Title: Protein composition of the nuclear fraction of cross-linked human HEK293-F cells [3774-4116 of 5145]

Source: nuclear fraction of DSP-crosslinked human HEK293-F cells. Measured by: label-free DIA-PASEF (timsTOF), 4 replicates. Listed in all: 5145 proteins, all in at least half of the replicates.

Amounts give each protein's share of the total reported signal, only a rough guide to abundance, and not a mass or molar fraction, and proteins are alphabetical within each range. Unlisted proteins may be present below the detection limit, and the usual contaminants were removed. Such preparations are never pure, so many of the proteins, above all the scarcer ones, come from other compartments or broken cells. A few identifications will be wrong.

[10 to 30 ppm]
* A0A6Q8PF18 (Tripartite motif-containing protein 2)
* ABHD10
* ABLIM1
* ACO1
* ADARB1
* ADNP2
* AFAP1
* AGO2
* AHR
* AIDA
* AKT1
* ALCAM
* ALDH16A1
* ALDOC
* ALX1
* ANKRD28
* AP1S1
* AP1S2
* APBB1
* APEH
* APEX2
* ARAP1
* ARHGAP35
* ARMC1
* ARMC6
* ARRB2
* ASCC1
* ASPM
* ASXL2
* ATF2
* ATP2B1
* ATP5ME
* ATP6V0A2
* ATP6V1C1
* AVL9
* BAZ2B
* BICRA
* BNIP1
* BPNT1
* BRMS1
* BTBD2
* C17orf75
* C1orf52
* CAPN1
* CASC3
* CAST
* CBFA2T2
* CCDC134
* CCDC85C
* CCDC88C
* CD55
* CDCA7
* CDK10
* CEP43
* CGN
* CHD6
* CHID1
* CHSY1
* CMBL
* CNNM3
* CNOT2
* CNOT7
* COA7
* COG2
* COMMD4
* COP1
* CORO1A
* CPEB4
* CRAMP1
* CRTC3
* CSNK1G2
* CTC1
* CXADR
* CXorf38
* DCTN5
* DEGS1
* DHX29
* DIAPH1
* DIP2B
* DIPK2A
* DNA2
* DNAJB4
* DNAJC19
* DPM1
* DPY19L1
* DUSP9
* EAF1
* EBF2
* ECHDC1
* ECI2
* ECSIT
* EIF1
* EIF4ENIF1
* EIPR1
* ELMO2
* EML4
* ERAL1
* ERI3
* ERO1A
* EXOC6B
* EXT2
* FAIM
* FANCB
* FAT1
* FBXO38
* FLAD1
* FLI1
* FOXJ3
* FPGS
* FSD1
* G6PD
* GATD1
* GDAP1
* GDI1
* GFRA1
* GGH
* GMEB1
* GNAO1
* GNAQ
* GNE
* GOLPH3
* GOLPH3L
* GOPC
* GOSR2
* GPSM1
* GRIPAP1
* GSK3A
* GSS
* GSTZ1
* HARS1
* HASPIN
* HDGFL3
* HELZ
* HERC4
* HIF1AN
* HOXB9
* IARS2
* IDH2
* IFT25
* INPP4A
* ITCH
* JADE1
* JMJD6
* KANSL3
* KAT2B
* KAT6B
* KATNA1
* KDM3A
* KEAP1
* KIAA0930
* KIAA1217
* KIF7
* KLC2
* KLF12
* KNTC1
* LACTB
* LARP4B
* LMAN2L
* LONP1
* LSM14A
* LYPLA1
* LYPLAL1
* MAD2L2
* MAML1
* MAPKAPK2
* MBD4
* MCCC2
* MEF2D
* METTL2B
* MGST1
* MLST8
* MPP7
* MRI1
* MRPL50
* MRPL51
* MSL3
* MTR
* MUS81
* MYO5A
* MZT2B
* NAXE
* NBAS
* NCDN
* NCK2
* NDE1
* NDUFS4
* NECAP2
* NEDD4L
* NEURL4
* NFIB
* NHSL3
* NIT1
* NIT2
* NRDC
* NSUN4
* NUCB1
* NUDCD2
* NUDT16
* NUTF2
* OIP5
* ONECUT2
* OTUD5
* OVCA2
* PALB2
* PANK4
* PATJ
* PCYOX1L
* PDCL
* PEX14
* PGM3
* PIGG
* PIH1D1
* PIK3R1
* PIK3R4
* PIP4K2B
* PLEKHA7
* PLIN3
* PMPCB
* PNPLA6
* POLB
* POLL
* POLR3K
* POMGNT1
* PPCS
* PPM1L
* PPP1R18
* PPP1R21
* PPP1R9A
* PPP4R3B
* PPP6R2
* PRDM10
* PRDM15
* PRKAB1
* PRKCD
* PRKCI
* PRMT3
* PRPS2
* PRPSAP2
* PRR14
* PRR14L
* PRRC1
* PSMG2
* PTPRS
* QSOX2
* QTRT2
* RAB34
* REPS1
* RFT1
* RFWD3
* RHOBTB3
* RLIM
* RMI1
* RPAP3
* RPIA
* RPS6KA5
* RPS6KB1
* RRM1
* SALL1
* SAV1
* SDSL
* SEL1L
* SELENOF
* SEPTIN10
* SFMBT2
* SGO1
* SH3GLB1
* SHOC2
* SHROOM2
* SIRT5
* SIX4
* SLC12A4
* SLC25A33
* SLC3A2
* SLC4A7
* SNAPC4
* SNX17
* SP3
* STK4
* STX6
* STXBP2
* SUCLG1
* SYPL1
* TAF1B
* TAF1C
* TAOK1
* TATDN2
* TDRD7
* TEFM
* TERF1
* THAP12
* THAP4
* THOP1
* TIMM13
* TIMMDC1
* TK1
* TLN2
* TMEM30A
* TMOD2
* TMUB1
* TRAPPC5
* TRAPPC8
* TRIM26
* TRPM4
* TSFM
* TSHZ3
* TTC21B
* TTF2
* TUBGCP3
* UAP1
* UBXN6
* UFC1
* UFM1
* UPF3B
* USP13
* USP19
* USP24
* USP46
* VPS8
* VRK2
* WASF1
* WDR11
* WDR4
* WDR45B
* WDR83
* YARS2
* ZBTB2
* ZBTB40
* ZBTB7A
* ZFHX3
* ZFP64
* ZFX/ZFY
* ZFYVE16
* ZMAT3
* ZNF445
* ZNF451
* ZNF462
* ZNF518A
* ZNF521
* ZNF639
* ZNF654
* ZNF703
* ZNF711
* ZNHIT1